## Danio rerio Leucine zipper transcription factor-like protein 1 (lztfl1) [Q7ZV21]

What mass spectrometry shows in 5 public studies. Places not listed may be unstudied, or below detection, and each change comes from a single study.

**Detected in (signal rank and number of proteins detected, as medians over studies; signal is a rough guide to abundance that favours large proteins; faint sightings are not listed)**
sperm — #2400 of 4700 (1 study)
larva — #3200 of 6000 (1 study)
liver — #3100 of 5200 (1 study)
ventricle — #3400 of 5000 (1 study)
larval trunk — #4200 of 6800 (1 study)